Btaf1 (B-TFIID TATA-box binding protein associated factor 1) in Rattus norvegicus [A0A8I5ZQD2]

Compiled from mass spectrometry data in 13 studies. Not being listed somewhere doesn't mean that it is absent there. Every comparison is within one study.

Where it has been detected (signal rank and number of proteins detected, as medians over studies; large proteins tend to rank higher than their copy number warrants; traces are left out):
- spermatocytes [rank 320 of 4300 (1 study)]
- spermatids [rank 320 of 4200 (1 study)]
- Sertoli cells [rank 940 of 4400 (1 study)]
- heart primordium [rank 1500 of 7200 (1 study)]
- primitive heart tube [rank 1900 of 7100 (1 study)]
- INS-1E cells [rank 2400 of 10000 (1 study)]
- testis [rank 1700 of 4400 (2 studies, 1300 to 2000)]
- PC12 cells [rank 1900 of 3900 (1 study)]
- INS-1 cells [rank 2300 of 5000 (1 study)]
- astrocytes [rank 2000 of 3700 (1 study)]
- NR8383 cells [rank 2600 of 6000 (1 study)]
- prostate [rank 2300 of 3900 (1 study)]
- cultured neuronal cells [rank 3200 of 6300 (1 study)]
- RCS cells [rank 2300 of 3400 (1 study)]
- cardiomyocytes [rank 3400 of 5500 (1 study)]

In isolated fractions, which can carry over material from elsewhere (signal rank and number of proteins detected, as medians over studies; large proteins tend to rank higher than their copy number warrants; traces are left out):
- INS-1E cells, cytoplasm [rank 1500 of 6800 (1 study)]

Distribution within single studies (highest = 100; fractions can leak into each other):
- testis 100, lung 14, kidney 13
- fractions of INS-1E cells: cytoplasm 100, whole 51, membranes 18, nucleus 11

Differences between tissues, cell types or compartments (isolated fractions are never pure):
- Rattus norvegicus INS-1E cells; membrane fraction vs total lysate: 3.4-fold lower (n=3)
- Rattus norvegicus INS-1E cells; nucleus vs total lysate: 4.8-fold lower (n=3)
- Rattus norvegicus; testis vs kidney: 7.4-fold higher (n=4)